## CUTA (Uncharacterized protein) in Cavia porcellus [H0VD27]

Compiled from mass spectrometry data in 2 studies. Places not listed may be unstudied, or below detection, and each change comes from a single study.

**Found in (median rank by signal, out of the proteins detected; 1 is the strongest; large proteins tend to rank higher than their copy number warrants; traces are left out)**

choroid; #2700 of 6700 (1 study)
sclera; #3100 of 6100 (1 study)
retina; #3700 of 6600 (1 study)

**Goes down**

left ventricle free wall of guinea pig hearts | aortic constriction plus isoproterenol heart failure vs sham control | 1.5× (n=4)